LOC100779587 (Reticulon-like protein), Glycine max [A0A0R0K5J9]

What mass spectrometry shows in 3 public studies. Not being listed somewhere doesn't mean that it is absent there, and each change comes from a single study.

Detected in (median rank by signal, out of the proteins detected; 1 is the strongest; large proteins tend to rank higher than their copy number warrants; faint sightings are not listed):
* alternative protein food | rank 470 of 4300 (1 study)
* radicle | rank 930 of 3100 (1 study)
* root | rank 1700 of 5500 (1 study)